# Arabidopsis thaliana ECP31, Late embryogenesis abundant protein 32

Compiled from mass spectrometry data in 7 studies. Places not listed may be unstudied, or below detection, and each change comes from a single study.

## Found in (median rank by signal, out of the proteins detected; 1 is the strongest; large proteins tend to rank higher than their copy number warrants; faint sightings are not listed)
seed: no. 60 of 1400 (3 studies, 35 to 120)
dry seed: no. 150 of 2800 (1 study)

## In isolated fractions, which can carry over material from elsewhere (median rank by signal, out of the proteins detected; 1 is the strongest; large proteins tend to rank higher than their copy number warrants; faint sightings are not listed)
seed, heat-stable proteome: no. 14 of 250 (1 study)
seed, polysomes: no. 240 of 5300 (1 study)
seed, monosomes: no. 340 of 6300 (1 study)
germinating seed, heat-stable proteome: no. 110 of 490 (1 study)

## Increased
imbibed (48 h) vs after-ripened seeds, monosomal fraction, in seeds of Arabidopsis thaliana accession Cvi-0: 2.5× (n=3)
Cvi-0 vs Col-0, imbibed seeds, monosomal fraction, in seeds of Arabidopsis thaliana accession Cvi-0 vs seeds of Arabidopsis thaliana accession Col-0: 16× (n=3)
Cvi-0 vs Col-0, imbibed seeds, polysomal fraction, in seeds of Arabidopsis thaliana accession Cvi-0 vs seeds of Arabidopsis thaliana accession Col-0: 12× (n=3)

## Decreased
YFP-AFP2 overexpression vs dwa1 dwa2 double mutant, both in dwa1 dwa2 background, in dry seeds of Arabidopsis thaliana: 2.1× (n=3)
26 h vs 6 h after imbibition, in seeds of Arabidopsis thaliana Col-0: 2.7× (n=3)
48 h vs 26 h after imbibition, in seeds of Arabidopsis thaliana Col-0: 58× (n=3)
72 h vs 48 h after imbibition, in seeds of Arabidopsis thaliana Col-0: 2.7× (n=3)
imbibed (48 h) vs after-ripened seeds, monosomal fraction, in seeds of Arabidopsis thaliana accession Col-0: 26× (n=3)
imbibed (48 h) vs freshly harvested seeds, polysomal fraction, in seeds of Arabidopsis thaliana accession Col-0: 29× (n=3)
lon1-1 mutant vs wild type Col-0, in 8-day-old dark-grown seedlings of Arabidopsis thaliana: 2× (n=3)